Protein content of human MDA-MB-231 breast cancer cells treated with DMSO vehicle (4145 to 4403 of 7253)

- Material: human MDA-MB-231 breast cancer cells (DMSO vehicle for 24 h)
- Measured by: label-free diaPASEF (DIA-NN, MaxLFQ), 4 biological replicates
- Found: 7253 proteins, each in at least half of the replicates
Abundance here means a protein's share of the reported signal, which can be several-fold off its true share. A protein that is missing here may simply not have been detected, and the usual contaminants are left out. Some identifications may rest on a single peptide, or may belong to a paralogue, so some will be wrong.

| gene name | protein name | amount (ppm) | seen in |
| --- | --- | --- | --- |
| NME3 | Nucleoside diphosphate kinase 3 | 29 | 4/4 |
| GNA15 | Guanine nucleotide-binding protein subunit alpha-15 | 29 | 4/4 |
| LARP1B/LARP1 | La-related protein 1B | 29 | 4/4 |
| APBB2 | Amyloid beta precursor protein binding family B member 2 | 29 | 4/4 |
| TSPAN9 | Tetraspanin-9 | 29 | 4/4 |
| STK39 | STE20/SPS1-related proline-alanine-rich protein kinase | 29 | 4/4 |
| FHL1 | Four and a half LIM domains protein 1 | 29 | 4/4 |
| ZNF292 | Zinc finger protein 292 | 29 | 4/4 |
| CLP1 | Polyribonucleotide 5'-hydroxyl-kinase Clp1 | 29 | 4/4 |
| PRKACB | cAMP-dependent protein kinase catalytic subunit beta | 29 | 4/4 |
| PPFIBP1 | Liprin-beta-1 | 29 | 4/4 |
| CPVL | Probable serine carboxypeptidase CPVL | 29 | 4/4 |
| MMP1 | Interstitial collagenase | 29 | 4/4 |
| DNASE2 | Deoxyribonuclease-2-alpha | 29 | 4/4 |
| MAFF | Transcription factor MafF | 28 | 4/4 |
| C8orf82 | UPF0598 protein C8orf82 | 28 | 4/4 |
| BPTF | Nucleosome-remodeling factor subunit BPTF | 28 | 4/4 |
| KDELR3 | ER lumen protein-retaining receptor 3 | 28 | 4/4 |
| FAM120B | Constitutive coactivator of peroxisome proliferator-activated receptor gamma | 28 | 4/4 |
| INTS6 | Integrator complex subunit 6 | 28 | 4/4 |
| ATP6V1D | V-type proton ATPase subunit D | 28 | 4/4 |
| PLPBP | Pyridoxal phosphate homeostasis protein | 28 | 4/4 |
| GNAT2 | Guanine nucleotide-binding protein G(t) subunit alpha-2 | 28 | 3/4 |
| TAMM41 | Phosphatidate cytidylyltransferase, mitochondrial | 28 | 4/4 |
| MRPS30 | Large ribosomal subunit protein mL65 | 28 | 4/4 |
| NDFIP1 | NEDD4 family-interacting protein 1 | 28 | 4/4 |
| VIRMA | Protein virilizer homolog | 28 | 4/4 |
| PRIM1 | DNA primase small subunit | 28 | 4/4 |
| ZMAT2 | Zinc finger matrin-type protein 2 | 28 | 4/4 |
| SETX | Probable helicase senataxin | 28 | 4/4 |
| ZFP36L2/ZFP36L1 | mRNA decay activator protein ZFP36L2 | 28 | 4/4 |
| NFATC2IP | NFATC2-interacting protein | 28 | 4/4 |
| SLC9A6 | Sodium/hydrogen exchanger 6 | 28 | 4/4 |
| SLC25A20 | Mitochondrial carnitine/acylcarnitine carrier protein | 28 | 4/4 |
| ARPIN | Arpin | 28 | 4/4 |
| SRGN | Serglycin | 28 | 4/4 |
| ORC3 | Origin recognition complex subunit 3 | 28 | 4/4 |
| PCNT | Pericentrin | 28 | 4/4 |
| TRAPPC2L | Trafficking protein particle complex subunit 2-like protein | 28 | 4/4 |
| AGR2 | Anterior gradient protein 2 homolog | 28 | 4/4 |
| KBTBD2 | Kelch repeat and BTB domain-containing protein 2 | 28 | 4/4 |
| CA13 | Carbonic anhydrase 13 | 28 | 4/4 |
| SYTL4 | Synaptotagmin-like protein 4 | 28 | 4/4 |
| RUSF1 | RUS family member 1 | 28 | 4/4 |
| RBM26/RBM27 | RNA-binding protein 26 | 28 | 4/4 |
| GOSR2 | Golgi SNAP receptor complex member 2 | 28 | 4/4 |
| MSH3 | DNA mismatch repair protein Msh3 | 28 | 4/4 |
| HSF1 | Heat shock factor protein 1 | 28 | 4/4 |
| SRFBP1 | Serum response factor-binding protein 1 | 28 | 4/4 |
| HIP1R | Huntingtin-interacting protein 1-related protein | 28 | 4/4 |
| SMDT1 | Essential MCU regulator, mitochondrial | 28 | 3/4 |
| RCAN1 | Calcipressin-1 | 28 | 4/4 |
| EEF1AKMT4 | EEF1A lysine methyltransferase 4 | 28 | 4/4 |
| HLA-DRB1 | HLA class II histocompatibility antigen, DRB1 beta chain | 28 | 4/4 |
| LMF2 | Lipase maturation factor 2 | 28 | 4/4 |
| MPG | DNA-3-methyladenine glycosylase | 28 | 4/4 |
| EGLN1 | Egl nine homolog 1 | 28 | 4/4 |
| PARD3 | Partitioning defective 3 homolog | 28 | 4/4 |
| ACAD8 | Isobutyryl-CoA dehydrogenase, mitochondrial | 28 | 4/4 |
| PLEKHA5 | Pleckstrin homology domain-containing family A member 5 | 28 | 4/4 |
| SPAST | Spastin | 28 | 4/4 |
| TTK | Dual specificity protein kinase TTK | 28 | 4/4 |
| FDX1 | Adrenodoxin, mitochondrial | 28 | 4/4 |
| ALG9 | Alpha-1,2-mannosyltransferase ALG9 | 28 | 4/4 |
| PIP4K2C | Phosphatidylinositol 5-phosphate 4-kinase type-2 gamma | 28 | 4/4 |
| PROSER2 | Proline and serine-rich protein 2 | 28 | 4/4 |
| SPPL2A | Signal peptide peptidase-like 2A | 28 | 4/4 |
| ALKBH5 | RNA demethylase ALKBH5 | 28 | 4/4 |
| WIPF2 | WAS/WASL-interacting protein family member 2 | 28 | 4/4 |
| GOLGA3 | Golgin subfamily A member 3 | 28 | 4/4 |
| CDC34 | Ubiquitin-conjugating enzyme E2 R1 | 28 | 4/4 |
| CTDNEP1 | CTD nuclear envelope phosphatase 1 | 28 | 4/4 |
| BUD23 | 18S rRNA (guanine-N(7))-methyltransferase | 28 | 4/4 |
| ABI2 | Abl interactor 2 | 28 | 4/4 |
| MECR | Enoyl-[acyl-carrier-protein] reductase, mitochondrial | 28 | 4/4 |
| CISD1 | CDGSH iron-sulfur domain-containing protein 1 | 28 | 4/4 |
| NOA1 | Nitric oxide-associated protein 1 | 28 | 4/4 |
| RAD1 | Cell cycle checkpoint protein RAD1 | 28 | 4/4 |
| HAUS8 | HAUS augmin-like complex subunit 8 | 28 | 4/4 |
| SENP6 | Sentrin-specific protease 6 | 28 | 4/4 |
| OBSCN | Obscurin | 28 | 3/4 |
| GLRX | Glutaredoxin-1 | 28 | 4/4 |
| NSMCE3 | Non-structural maintenance of chromosomes element 3 homolog | 27 | 4/4 |
| RNASEH2B | Ribonuclease H2 subunit B | 27 | 4/4 |
| PDCL | Phosducin-like protein | 27 | 4/4 |
| CLIC6/CLIC4 | Chloride intracellular channel protein 6 | 27 | 3/4 |
| WDR11 | WD repeat-containing protein 11 | 27 | 4/4 |
| MTR | Methionine synthase | 27 | 4/4 |
| CEP250 | Centrosome-associated protein CEP250 | 27 | 4/4 |
| ZC3HC1 | Zinc finger C3HC-type protein 1 | 27 | 4/4 |
| ATXN3 | Ataxin-3 | 27 | 4/4 |
| MAP3K7 | Mitogen-activated protein kinase kinase kinase 7 | 27 | 4/4 |
| GLMP | Glycosylated lysosomal membrane protein | 27 | 4/4 |
| SLC4A2 | Anion exchange protein 2 | 27 | 4/4 |
| RICTOR | Rapamycin-insensitive companion of mTOR | 27 | 4/4 |
| SLC44A1 | Choline transporter-like protein 1 | 27 | 4/4 |
| SPIN1 | Spindlin-1 | 27 | 4/4 |
| DERPC | Decreased expression in renal and prostate cancer protein | 27 | 4/4 |
| ACSF3 | Malonate--CoA ligase ACSF3, mitochondrial | 27 | 4/4 |
| EPHB2 | Ephrin type-B receptor 2 | 27 | 4/4 |
| IKBKG | NF-kappa-B essential modulator | 27 | 4/4 |
| TLCD1 | TLC domain-containing protein 1 | 27 | 4/4 |
| NUDT15 | Nucleotide triphosphate diphosphatase NUDT15 | 27 | 4/4 |
| RMND5A | E3 ubiquitin-protein transferase RMND5A | 27 | 4/4 |
| ATG5 | Autophagy protein 5 | 27 | 4/4 |
| GNAI1 | Guanine nucleotide-binding protein G(i) subunit alpha-1 | 27 | 4/4 |
| PLGRKT | Plasminogen receptor (KT) | 27 | 4/4 |
| BNIP2 | BCL2/adenovirus E1B 19 kDa protein-interacting protein 2 | 27 | 4/4 |
| CC2D1B | Coiled-coil and C2 domain-containing protein 1B | 27 | 4/4 |
| MAPKAPK5 | MAP kinase-activated protein kinase 5 | 27 | 4/4 |
| ARMC8 | Armadillo repeat-containing protein 8 | 27 | 4/4 |
| TPBG | Trophoblast glycoprotein | 27 | 4/4 |
| BORCS5 | BLOC-1-related complex subunit 5 | 27 | 4/4 |
| WRAP53 | Telomerase Cajal body protein 1 | 27 | 4/4 |
| AAMDC | Mth938 domain-containing protein | 27 | 4/4 |
| COG1 | Conserved oligomeric Golgi complex subunit 1 | 27 | 4/4 |
| CDK12 | Cyclin-dependent kinase 12 | 27 | 4/4 |
| NCOA7 | Nuclear receptor coactivator 7 | 27 | 4/4 |
| MAPKAPK3 | MAP kinase-activated protein kinase 3 | 27 | 4/4 |
| PDIA5 | Protein disulfide-isomerase A5 | 27 | 4/4 |
| PLAUR | Urokinase plasminogen activator surface receptor | 27 | 4/4 |
| SPRYD7 | SPRY domain-containing protein 7 | 27 | 4/4 |
| MTA1 | Metastasis-associated protein MTA1 | 27 | 4/4 |
| MAPK9 | Mitogen-activated protein kinase 9 | 27 | 4/4 |
| MED15 | Mediator of RNA polymerase II transcription subunit 15 | 27 | 4/4 |
| UBE2B | Ubiquitin-conjugating enzyme E2 B | 27 | 4/4 |
| MBD2 | Methyl-CpG-binding domain protein 2 | 27 | 4/4 |
| ULBP3 | UL16-binding protein 3 | 27 | 4/4 |
| FMNL1/FMNL2 | Formin-like protein 1 | 27 | 4/4 |
| INTS13 | Integrator complex subunit 13 | 27 | 4/4 |
| APAF1 | Apoptotic protease-activating factor 1 | 27 | 4/4 |
| NSUN4 | 5-cytosine rRNA methyltransferase NSUN4 | 27 | 4/4 |
| OTULIN | Ubiquitin thioesterase otulin | 27 | 4/4 |
| PPP3CC | Serine/threonine-protein phosphatase 2B catalytic subunit gamma isoform | 27 | 4/4 |
| MED18 | Mediator of RNA polymerase II transcription subunit 18 | 27 | 4/4 |
| TTC27 | Tetratricopeptide repeat protein 27 | 27 | 4/4 |
| SP1 | Transcription factor Sp1 | 27 | 4/4 |
| TNFRSF21 | Tumor necrosis factor receptor superfamily member 21 | 27 | 4/4 |
| ASL | Argininosuccinate lyase | 27 | 4/4 |
| SMG1 | Serine/threonine-protein kinase SMG1 | 27 | 4/4 |
| NSRP1 | Nuclear speckle splicing regulatory protein 1 | 27 | 4/4 |
| PPOX | Protoporphyrinogen oxidase | 27 | 4/4 |
| NEGR1 | Neuronal growth regulator 1 | 27 | 4/4 |
| PIGW | Glucosaminyl-phosphatidylinositol-acyltransferase PIGW | 27 | 4/4 |
| LAMB1 | Laminin subunit beta-1 | 27 | 4/4 |
| IFIT2 | Interferon-induced protein with tetratricopeptide repeats 2 | 27 | 4/4 |
| ABRAXAS2 | BRISC complex subunit Abraxas 2 | 27 | 4/4 |
| ARMH3 | Armadillo-like helical domain-containing protein 3 | 27 | 4/4 |
| LRCH1 | Leucine-rich repeat and calponin homology domain-containing protein 1 | 27 | 4/4 |
| ZC3H13 | Zinc finger CCCH domain-containing protein 13 | 27 | 4/4 |
| POP7 | Ribonuclease P protein subunit p20 | 27 | 4/4 |
| MCM10 | Protein MCM10 homolog | 27 | 4/4 |
| DHX40 | Probable ATP-dependent RNA helicase DHX40 | 27 | 4/4 |
| ACSF2 | Medium-chain acyl-CoA ligase ACSF2, mitochondrial | 27 | 4/4 |
| DDI2 | Protein DDI1 homolog 2 | 27 | 4/4 |
| RNF149 | E3 ubiquitin-protein ligase RNF149 | 27 | 4/4 |
| ANKHD1 | Ankyrin repeat and KH domain-containing protein 1 | 27 | 4/4 |
| SLC6A6 | Sodium- and chloride-dependent taurine transporter | 27 | 4/4 |
| EIF4E2 | Eukaryotic translation initiation factor 4E type 2 | 27 | 4/4 |
| NRF1 | Nuclear respiratory factor 1 | 27 | 4/4 |
| GTF3C1 | General transcription factor 3C polypeptide 1 | 27 | 4/4 |
| SRXN1 | Sulfiredoxin-1 | 27 | 4/4 |
| SLC4A7 | Sodium bicarbonate cotransporter 3 | 27 | 4/4 |
| IRF2BP1 | Interferon regulatory factor 2-binding protein 1 | 27 | 4/4 |
| MFF | Mitochondrial fission factor | 26 | 4/4 |
| ABHD16A | Phosphatidylserine lipase ABHD16A | 26 | 4/4 |
| BDH2 | Dehydrogenase/reductase SDR family member 6 | 26 | 4/4 |
| TBC1D10B | TBC1 domain family member 10B | 26 | 4/4 |
| ARHGEF12 | Rho guanine nucleotide exchange factor 12 | 26 | 4/4 |
| NIPSNAP1 | Protein NipSnap homolog 1 | 26 | 4/4 |
| SMAD5 | Mothers against decapentaplegic homolog 5 | 26 | 4/4 |
| UEVLD | Ubiquitin-conjugating enzyme E2 variant 3 | 26 | 4/4 |
| GM2A | Ganglioside GM2 activator | 26 | 4/4 |
| ITGAV | Integrin alpha-V | 26 | 4/4 |
| SNX4 | Sorting nexin-4 | 26 | 4/4 |
| STARD13 | StAR-related lipid transfer protein 13 | 26 | 4/4 |
| MRPL32 | Large ribosomal subunit protein bL32m | 26 | 4/4 |
| FAM111A | Serine protease FAM111A | 26 | 4/4 |
| COX15 | Heme A synthase COX15 | 26 | 4/4 |
| NR2F2 | COUP transcription factor 2 | 26 | 4/4 |
| AKAP17A | A-kinase anchor protein 17A | 26 | 4/4 |
| ZMYND8 | MYND-type zinc finger-containing chromatin reader ZMYND8 | 26 | 4/4 |
| EMC10 | ER membrane protein complex subunit 10 | 26 | 4/4 |
| MAP4K4/MINK1/TNIK | Mitogen-activated protein kinase kinase kinase kinase 4 | 26 | 4/4 |
| MRPS12 | Small ribosomal subunit protein uS12m | 26 | 4/4 |
| PBXIP1 | Pre-B-cell leukemia transcription factor-interacting protein 1 | 26 | 4/4 |
| SYNM | Synemin | 26 | 4/4 |
| ZFP91 | E3 ubiquitin-protein ligase ZFP91 | 26 | 4/4 |
| TRAPPC12 | Trafficking protein particle complex subunit 12 | 26 | 4/4 |
| MLKL | Mixed lineage kinase domain-like protein | 26 | 4/4 |
| PLPP3 | Phospholipid phosphatase 3 | 26 | 4/4 |
| SYNE2 | Nesprin-2 | 26 | 4/4 |
| SLC39A3 | Zinc transporter ZIP3 | 26 | 4/4 |
| ARHGEF7 | Rho guanine nucleotide exchange factor 7 | 26 | 4/4 |
| BRD2 | Bromodomain-containing protein 2 | 26 | 4/4 |
| HEG1 | Protein HEG homolog 1 | 26 | 4/4 |
| SELENBP1 | Methanethiol oxidase | 26 | 4/4 |
| PLSCR1 | Phospholipid scramblase 1 | 26 | 4/4 |
| SPTY2D1 | Protein SPT2 homolog | 26 | 4/4 |
| CDK4 | Cyclin-dependent kinase 4 | 26 | 4/4 |
| REPS1 | RalBP1-associated Eps domain-containing protein 1 | 26 | 4/4 |
| TRRAP | Transformation/transcription domain-associated protein | 26 | 4/4 |
| WDR89 | WD repeat-containing protein 89 | 26 | 4/4 |
| WNT9A | Protein Wnt-9a | 26 | 3/4 |
| CDIPT | CDP-diacylglycerol--inositol 3-phosphatidyltransferase | 26 | 4/4 |
| HUS1 | Checkpoint protein HUS1 | 26 | 4/4 |
| INTS10 | Integrator complex subunit 10 | 26 | 4/4 |
| LLGL1 | Lethal(2) giant larvae protein homolog 1 | 26 | 4/4 |
| ITPRIP | Inositol 1,4,5-trisphosphate receptor-interacting protein | 26 | 4/4 |
| COG4 | Conserved oligomeric Golgi complex subunit 4 | 26 | 4/4 |
| GPR37L1 | G-protein coupled receptor 37-like 1 | 26 | 3/4 |
| VAMP3 | Vesicle-associated membrane protein 3 | 26 | 4/4 |
| CRELD2 | Protein disulfide isomerase CRELD2 | 26 | 4/4 |
| MYO9A/MYO9B | Unconventional myosin-IXa | 26 | 4/4 |
| NMRAL1 | NmrA-like family domain-containing protein 1 | 26 | 4/4 |
| CWC25 | Pre-mRNA-splicing factor CWC25 homolog | 26 | 4/4 |
| BRD3 | Bromodomain-containing protein 3 | 26 | 4/4 |
| FRMD8 | FERM domain-containing protein 8 | 26 | 4/4 |
| ENO3 | Beta-enolase | 26 | 4/4 |
| KIAA2013 | Uncharacterized protein KIAA2013 | 26 | 4/4 |
| SEC22A | Vesicle-trafficking protein SEC22a | 26 | 4/4 |
| KTI12 | Protein KTI12 homolog | 26 | 4/4 |
| VPS11 | Vacuolar protein sorting-associated protein 11 homolog | 26 | 4/4 |
| MSRB2 | Methionine-R-sulfoxide reductase B2, mitochondrial | 26 | 4/4 |
| ADAM17 | Disintegrin and metalloproteinase domain-containing protein 17 | 26 | 4/4 |
| HDAC8 | Histone deacetylase 8 | 26 | 4/4 |
| DYNLT3 | Dynein light chain Tctex-type 3 | 26 | 4/4 |
| HECTD3 | E3 ubiquitin-protein ligase HECTD3 | 26 | 4/4 |
| CKS2 | Cyclin-dependent kinases regulatory subunit 2 | 26 | 4/4 |
| CASP8 | Caspase-8 | 26 | 4/4 |
| BCL2L13 | Bcl-2-like protein 13 | 26 | 4/4 |
| MOB3A | MOB kinase activator 3A | 26 | 4/4 |
| UQCC2 | Ubiquinol-cytochrome c reductase complex assembly factor 2 | 26 | 4/4 |
| GPN3 | GPN-loop GTPase 3 | 26 | 4/4 |
| ISCA1 | Iron-sulfur cluster assembly 1 homolog, mitochondrial | 26 | 4/4 |
| TOP3A | DNA topoisomerase 3-alpha | 26 | 4/4 |
| MICA | MHC class I polypeptide-related sequence A | 26 | 4/4 |
| GOSR1 | Golgi SNAP receptor complex member 1 | 26 | 4/4 |
| TGFB1 | Transforming growth factor beta-1 proprotein | 26 | 4/4 |
| PANK3 | Pantothenate kinase 3 | 26 | 4/4 |
| NFIC | Nuclear factor 1 C-type | 26 | 4/4 |
| EDEM3 | ER degradation-enhancing alpha-mannosidase-like protein 3 | 26 | 4/4 |
| FN1 | Fibronectin | 26 | 4/4 |
| SAMD1 | Sterile alpha motif domain-containing protein 1 | 26 | 4/4 |
| MPC1 | Mitochondrial pyruvate carrier 1 | 26 | 4/4 |
| CXADR | Coxsackievirus and adenovirus receptor | 26 | 4/4 |
| PIH1D1 | PIH1 domain-containing protein 1 | 25 | 4/4 |
| TJAP1 | Tight junction-associated protein 1 | 25 | 4/4 |
| CDCA5 | Sororin | 25 | 4/4 |
| MAPK8/MAPK9 | Mitogen-activated protein kinase 8 | 25 | 4/4 |
| UBP1 | Upstream-binding protein 1 | 25 | 4/4 |
| TTF1 | Transcription termination factor 1 | 25 | 4/4 |
| FBXW11/BTRC | F-box/WD repeat-containing protein 11 | 25 | 4/4 |
| ZC3H7B | Zinc finger CCCH domain-containing protein 7B | 25 | 4/4 |
| MTA3 | Metastasis-associated protein MTA3 | 25 | 4/4 |
| GALNT5 | Polypeptide N-acetylgalactosaminyltransferase 5 | 25 | 4/4 |
| KAT7 | Histone acetyltransferase KAT7 | 25 | 4/4 |
| CYP2A7/CYP2A13 | Cytochrome P450 2A7 | 25 | 2/4 |
| CYP20A1 | Cytochrome P450 20A1 | 25 | 4/4 |